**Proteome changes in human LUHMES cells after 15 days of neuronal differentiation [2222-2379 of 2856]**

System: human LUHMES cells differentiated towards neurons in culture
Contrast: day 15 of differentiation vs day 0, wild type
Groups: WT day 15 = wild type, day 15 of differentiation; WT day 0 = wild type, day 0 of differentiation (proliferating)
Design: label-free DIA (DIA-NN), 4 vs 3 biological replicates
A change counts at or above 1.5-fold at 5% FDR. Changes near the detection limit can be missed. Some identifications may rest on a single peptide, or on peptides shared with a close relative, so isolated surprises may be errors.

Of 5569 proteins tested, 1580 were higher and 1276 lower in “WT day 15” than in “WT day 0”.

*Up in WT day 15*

| gene | description | factor | replicates agreeing | q |
| --- | --- | --- | --- | --- |
| VAPA | Vesicle-associated membrane protein-associated protein A | 2-fold | 4/4 | 0.003 |
| ALDH7A1 | Alpha-aminoadipic semialdehyde dehydrogenase | 2-fold | 4/4 | 0.0003 |
| FUT11 | GDP-fucose protein O-fucosyltransferase 4 | 2-fold | 4/4 | 0.01 |
| CBX8 | Chromobox protein homolog 8 | 2-fold | 4/4 | 0.002 |
| GAB1 | GRB2-associated-binding protein 1 | 2-fold | 4/4 | 0.02 |
| NCDN | Neurochondrin | 2-fold | 4/4 | 0.0001 |
| DVL3 | Segment polarity protein dishevelled homolog DVL-3 | 2-fold | 3/3 | 0.01 |
| BDH2 | Dehydrogenase/reductase SDR family member 6 | 2-fold | 4/4 | 0.0003 |
| APMAP | Adipocyte plasma membrane-associated protein | 2-fold | 4/4 | 5e-05 |
| PARD6G | Partitioning defective 6 homolog gamma | 2-fold | 4/4 | 0.01 |
| RAB1A | Ras-related protein Rab-1A | 2-fold | 4/4 | 2e-05 |
| TUT4 | Terminal uridylyltransferase 4 | 2-fold | 4/4 | 0.009 |
| RBM4B | RNA-binding protein 4B | 2-fold | 4/4 | 0.03 |
| RBFOX2 | RNA binding protein fox-1 homolog 2 | 2-fold | 4/4 | 0.0002 |
| GOLGA7 | Golgin subfamily A member 7 | 2-fold | 4/4 | 0.04 |
| ETFB | Electron transfer flavoprotein subunit beta | 1.9-fold | 4/4 | 0.0001 |
| USP46 | Ubiquitin carboxyl-terminal hydrolase 46 | 1.9-fold | 4/4 | 0.04 |
| MXRA7 | Matrix-remodeling-associated protein 7 | 1.9-fold | 4/4 | 0.003 |
| VPS39 | Vam6/Vps39-like protein | 1.9-fold | 4/4 | 0.007 |
| VTI1A | Vesicle transport through interaction with t-SNAREs homolog 1A | 1.9-fold | 3/3 | 0.02 |
| CORO2A | Coronin-2A | 1.9-fold | 4/4 | 0.03 |
| DLST | Dihydrolipoyllysine-residue succinyltransferase component of 2-oxoglutarate dehydrogenase complex, mitochondrial | 1.9-fold | 4/4 | 0.0001 |
| ADH5 | Alcohol dehydrogenase class-3 | 1.9-fold | 4/4 | 0.003 |
| KIF2A | Kinesin-like protein KIF2A | 1.9-fold | 4/4 | 0.0005 |
| NDUFC2 | NADH dehydrogenase [ubiquinone] 1 subunit C2 | 1.9-fold | 4/4 | 0.0006 |
| NAGLU | Alpha-N-acetylglucosaminidase | 1.9-fold | 4/4 | 0.02 |
| SSBP3 | Single-stranded DNA-binding protein 3 | 1.9-fold | 4/4 | 0.01 |
| AP4B1 | AP-4 complex subunit beta-1 | 1.9-fold | 3/3 | 0.02 |
| TERF2IP | Telomeric repeat-binding factor 2-interacting protein 1 | 1.9-fold | 4/4 | 0.0005 |
| CPD | Carboxypeptidase D | 1.9-fold | 4/4 | 0.001 |
| VPS18 | Vacuolar protein sorting-associated protein 18 homolog | 1.9-fold | 4/4 | 0.0004 |
| DBN1 | Drebrin | 1.9-fold | 4/4 | 0.0002 |
| VAC14 | Protein VAC14 homolog | 1.9-fold | 4/4 | 0.002 |
| S100A13 | Protein S100-A13 | 1.9-fold | 4/4 | 0.0005 |
| ERG28 | Ergosterol biosynthetic protein 28 homolog | 1.9-fold | 4/4 | 0.0007 |
| MINPP1 | Multiple inositol polyphosphate phosphatase 1 | 1.9-fold | 4/4 | 0.03 |
| GREB1 | Protein GREB1 | 1.9-fold | 3/3 | 0.05 |
| NEO1 | Neogenin | 1.9-fold | 4/4 | 0.005 |
| YWHAQ | 14-3-3 protein theta | 1.9-fold | 4/4 | 0.0001 |
| ENAH | Protein enabled homolog | 1.9-fold | 4/4 | 4e-05 |
| MACROH2A1 | Core histone macro-H2A.1 | 1.9-fold | 4/4 | 0.0003 |
| TGFBRAP1 | Transforming growth factor-beta receptor-associated protein 1 | 1.9-fold | 4/4 | 0.02 |
| GLIPR2 | Golgi-associated plant pathogenesis-related protein 1 | 1.9-fold | 4/4 | 0.005 |
| ALG10 | Dol-P-Glc:Glc(2)Man(9)GlcNAc(2)-PP-Dol alpha-1,2-glucosyltransferase | 1.9-fold | 4/4 | 0.03 |
| ERP44 | Endoplasmic reticulum resident protein 44 | 1.9-fold | 4/4 | 0.0004 |
| NAA35 | N-alpha-acetyltransferase 35, NatC auxiliary subunit | 1.9-fold | 3/3 | 0.01 |
| PDPR | Pyruvate dehydrogenase phosphatase regulatory subunit, mitochondrial | 1.9-fold | 4/4 | 0.0005 |
| FAF2 | FAS-associated factor 2 | 1.9-fold | 4/4 | 0.0006 |
| ZMYM2 | Zinc finger MYM-type protein 2 | 1.9-fold | 4/4 | 0.01 |
| RANBP6 | Ran-binding protein 6 | 1.9-fold | 4/4 | 0.02 |
| CTBP1 | C-terminal-binding protein 1 | 1.9-fold | 4/4 | 0.0003 |
| CCDC50 | Coiled-coil domain-containing protein 50 | 1.9-fold | 4/4 | 0.004 |
| PFKL | ATP-dependent 6-phosphofructokinase, liver type | 1.9-fold | 4/4 | 0.0006 |
| ZNF48 | Zinc finger protein 48 | 1.9-fold | 4/4 | 0.03 |
| PPM1L | Protein phosphatase 1L | 1.9-fold | 4/4 | 0.02 |
| CHMP2A | Charged multivesicular body protein 2a | 1.9-fold | 4/4 | 0.0005 |
| MTOR | Serine/threonine-protein kinase mTOR | 1.9-fold | 4/4 | 0.0007 |
| TNFRSF10B | Tumor necrosis factor receptor superfamily member 10B | 1.9-fold | 4/4 | 0.006 |
| ARFGEF1 | Brefeldin A-inhibited guanine nucleotide-exchange protein 1 | 1.9-fold | 4/4 | 0.002 |
| MARK2 | Serine/threonine-protein kinase MARK2 | 1.9-fold | 4/4 | 0.004 |
| TMEM259 | Membralin | 1.9-fold | 3/3 | 0.02 |
| WNK2 | Serine/threonine-protein kinase WNK2 | 1.9-fold | 3/3 | 0.007 |
| VPS16 | Vacuolar protein sorting-associated protein 16 homolog | 1.9-fold | 4/4 | 0.0004 |
| NCKAP1 | Nck-associated protein 1 | 1.9-fold | 4/4 | 0.001 |
| PREB | Guanine nucleotide-exchange factor SEC12 | 1.9-fold | 4/4 | 0.02 |
| SRGAP1 | SLIT-ROBO Rho GTPase-activating protein 1 | 1.9-fold | 4/4 | 0.005 |
| RMDN1 | Regulator of microtubule dynamics protein 1 | 1.9-fold | 4/4 | 0.002 |
| BTF3L4 | Transcription factor BTF3 homolog 4 | 1.9-fold | 4/4 | 0.002 |
| PTP4A1 | Protein tyrosine phosphatase type IVA 1 | 1.9-fold | 4/4 | 0.002 |
| TMEM126A | Transmembrane protein 126A | 1.9-fold | 4/4 | 0.001 |
| HDGFL2 | Hepatoma-derived growth factor-related protein 2 | 1.9-fold | 4/4 | 0.003 |
| CAPN2 | Calpain-2 catalytic subunit | 1.9-fold | 4/4 | 0.0009 |
| ATP6V1F | V-type proton ATPase subunit F | 1.9-fold | 4/4 | 0.004 |
| STX8 | Syntaxin-8 | 1.9-fold | 4/4 | 0.002 |
| CAPZB | F-actin-capping protein subunit beta | 1.9-fold | 4/4 | 7e-05 |
| PGLS | 6-phosphogluconolactonase | 1.9-fold | 4/4 | 0.0006 |
| SMYD3 | Histone-lysine N-methyltransferase SMYD3 | 1.9-fold | 4/4 | 0.002 |
| EPHX1 | Epoxide hydrolase 1 | 1.9-fold | 4/4 | 0.003 |
| GDI2 | Rab GDP dissociation inhibitor beta | 1.9-fold | 4/4 | 6e-05 |

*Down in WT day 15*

| gene | protein | factor | replicates agreeing | q |
| --- | --- | --- | --- | --- |
| ELP3 | Elongator complex protein 3 | 1.8-fold | 4/4 | 0.006 |
| RPA2 | Replication protein A 32 kDa subunit | 1.8-fold | 4/4 | 0.005 |
| DDX46 | Probable ATP-dependent RNA helicase DDX46 | 1.8-fold | 4/4 | 0.001 |
| EIF3I | Eukaryotic translation initiation factor 3 subunit I | 1.8-fold | 4/4 | 0.0004 |
| ZFYVE16 | Zinc finger FYVE domain-containing protein 16 | 1.8-fold | 3/3 | 0.02 |
| MRPL39 | Large ribosomal subunit protein mL39 | 1.8-fold | 4/4 | 0.0005 |
| GCN1 | Stalled ribosome sensor GCN1 | 1.8-fold | 4/4 | 0.0003 |
| XRN2 | 5'-3' exoribonuclease 2 | 1.8-fold | 4/4 | 0.002 |
| CSTF2 | Cleavage stimulation factor subunit 2 | 1.8-fold | 4/4 | 0.009 |
| DDX5 | Probable ATP-dependent RNA helicase DDX5 | 1.8-fold | 4/4 | 0.0009 |
| ABCB10 | ATP-binding cassette sub-family B member 10, mitochondrial | 1.8-fold | 4/4 | 0.004 |
| STARD7 | StAR-related lipid transfer protein 7, mitochondrial | 1.8-fold | 3/3 | 0.02 |
| EIF4A3 | Eukaryotic initiation factor 4A-III | 1.8-fold | 4/4 | 0.0003 |
| QARS1 | Glutamine--tRNA ligase | 1.8-fold | 4/4 | 0.004 |
| PPP1CC | Serine/threonine-protein phosphatase PP1-gamma catalytic subunit | 1.8-fold | 4/4 | 0.02 |
| IARS1 | Isoleucine--tRNA ligase, cytoplasmic | 1.8-fold | 4/4 | 6e-05 |
| RCC2 | Protein RCC2 | 1.8-fold | 4/4 | 0.008 |
| GPT2 | Alanine aminotransferase 2 | 1.8-fold | 4/4 | 0.03 |
| DNAJC9 | DnaJ homolog subfamily C member 9 | 1.8-fold | 4/4 | 0.008 |
| ENY2 | Transcription and mRNA export factor ENY2 | 1.8-fold | 4/4 | 0.03 |
| APIP | Methylthioribulose-1-phosphate dehydratase | 1.8-fold | 3/3 | 0.003 |
| CDC16 | Cell division cycle protein 16 homolog | 1.8-fold | 4/4 | 0.002 |
| LRRC59 | Leucine-rich repeat-containing protein 59 | 1.8-fold | 4/4 | 0.0003 |
| DKC1 | H/ACA ribonucleoprotein complex subunit DKC1 | 1.8-fold | 4/4 | 0.0003 |
| DHX8 | ATP-dependent RNA helicase DHX8 | 1.8-fold | 3/3 | 0.01 |
| RNASEH2B | Ribonuclease H2 subunit B | 1.8-fold | 3/3 | 0.004 |
| NMD3 | 60S ribosomal export protein NMD3 | 1.8-fold | 4/4 | 0.02 |
| ENOPH1 | Enolase-phosphatase E1 | 1.8-fold | 4/4 | 0.04 |
| EIF6 | Eukaryotic translation initiation factor 6 | 1.8-fold | 4/4 | 0.0007 |
| LUC7L | Putative RNA-binding protein Luc7-like 1 | 1.8-fold | 4/4 | 0.008 |
| MRPL13 | Large ribosomal subunit protein uL13m | 1.8-fold | 4/4 | 0.008 |
| ARL2 | ADP-ribosylation factor-like protein 2 | 1.8-fold | 4/4 | 0.0005 |
| PCM1 | Pericentriolar material 1 protein | 1.8-fold | 4/4 | 0.007 |
| NOP10 | H/ACA ribonucleoprotein complex subunit 3 | 1.8-fold | 3/3 | 0.007 |
| U2SURP | U2 snRNP-associated SURP motif-containing protein | 1.8-fold | 4/4 | 0.003 |
| IVNS1ABP | Influenza virus NS1A-binding protein | 1.8-fold | 3/3 | 0.02 |
| NTMT1 | N-terminal Xaa-Pro-Lys N-methyltransferase 1 | 1.8-fold | 4/4 | 0.007 |
| MRPL20 | Large ribosomal subunit protein bL20m | 1.8-fold | 3/3 | 0.01 |
| TOMM20 | Mitochondrial import receptor subunit TOM20 homolog | 1.8-fold | 4/4 | 0.0005 |
| GTF3C3 | General transcription factor 3C polypeptide 3 | 1.8-fold | 4/4 | 0.002 |
| ANP32B | Acidic leucine-rich nuclear phosphoprotein 32 family member B | 1.8-fold | 4/4 | 0.004 |
| NME1 | Nucleoside diphosphate kinase A | 1.8-fold | 4/4 | 0.001 |
| METAP2 | Methionine aminopeptidase 2 | 1.8-fold | 4/4 | 0.005 |
| CACTIN | Splicing factor Cactin | 1.8-fold | 3/3 | 0.04 |
| EIF2S1 | Eukaryotic translation initiation factor 2 subunit 1 | 1.8-fold | 4/4 | 0.0008 |
| NEDD1 | Protein NEDD1 | 1.8-fold | 3/3 | 0.01 |
| RAB34 | Ras-related protein Rab-34 | 1.8-fold | 3/3 | 0.04 |
| PSMG3 | Proteasome assembly chaperone 3 | 1.8-fold | 3/3 | 0.01 |
| SRRM1 | Serine/arginine repetitive matrix protein 1 | 1.8-fold | 4/4 | 0.002 |
| PABPC1 | Polyadenylate-binding protein 1 | 1.8-fold | 4/4 | 0.0006 |
| DNAJA1 | DnaJ homolog subfamily A member 1 | 1.8-fold | 4/4 | 0.0008 |
| TRIM9 | E3 ubiquitin-protein ligase TRIM9 | 1.8-fold | 3/3 | 0.03 |
| RPL35 | Large ribosomal subunit protein uL29 | 1.8-fold | 4/4 | 0.007 |
| KAT8 | Histone acetyltransferase KAT8 | 1.8-fold | 3/3 | 0.03 |
| DNPH1 | 5-hydroxymethyl-dUMP N-hydrolase | 1.8-fold | 3/3 | 0.03 |
| TCOF1 | Treacle protein | 1.8-fold | 4/4 | 0.0005 |
| WDR77 | Methylosome protein WDR77 | 1.8-fold | 4/4 | 0.0005 |
| LYRM7 | Complex III assembly factor LYRM7 | 1.8-fold | 4/4 | 0.006 |
| THAP11 | THAP domain-containing protein 11 | 1.8-fold | 4/4 | 0.04 |
| PLOD2 | Procollagen-lysine,2-oxoglutarate 5-dioxygenase 2 | 1.8-fold | 4/4 | 0.0009 |
| ANAPC4 | Anaphase-promoting complex subunit 4 | 1.8-fold | 4/4 | 0.006 |
| NHP2 | H/ACA ribonucleoprotein complex subunit 2 | 1.8-fold | 4/4 | 0.0007 |
| RCC1L | RCC1-like G exchanging factor-like protein | 1.8-fold | 3/3 | 0.01 |
| CDC40 | Pre-mRNA-processing factor 17 | 1.8-fold | 3/3 | 0.01 |
| AHSA1 | Activator of 90 kDa heat shock protein ATPase homolog 1 | 1.8-fold | 4/4 | 0.0002 |
| PDLIM4 | PDZ and LIM domain protein 4 | 1.8-fold | 4/4 | 0.004 |
| EIF2S2 | Eukaryotic translation initiation factor 2 subunit 2 | 1.8-fold | 4/4 | 0.0003 |
| AK2 | Adenylate kinase 2, mitochondrial | 1.8-fold | 4/4 | 0.0004 |
| GSPT1 | Eukaryotic peptide chain release factor GTP-binding subunit ERF3A | 1.8-fold | 4/4 | 0.0005 |
| EIF3A | Eukaryotic translation initiation factor 3 subunit A | 1.8-fold | 4/4 | 0.001 |
| TMEM214 | Transmembrane protein 214 | 1.8-fold | 3/3 | 0.02 |
| OBSL1 | Obscurin-like protein 1 | 1.8-fold | 3/3 | 0.01 |
| PRRC2C | Protein PRRC2C | 1.8-fold | 4/4 | 0.002 |
| ERCC2 | General transcription and DNA repair factor IIH helicase subunit XPD | 1.8-fold | 4/4 | 0.02 |
| CHD1L | Chromodomain-helicase-DNA-binding protein 1-like | 1.8-fold | 3/3 | 0.02 |
| GTF2E1 | General transcription factor IIE subunit 1 | 1.8-fold | 4/4 | 0.004 |
| KARS1 | Lysine--tRNA ligase | 1.7-fold | 4/4 | 0.0001 |
| MRPL55 | Large ribosomal subunit protein mL55 | 1.7-fold | 4/4 | 0.005 |
| MGST2 | Microsomal glutathione S-transferase 2 | 1.7-fold | 4/4 | 0.007 |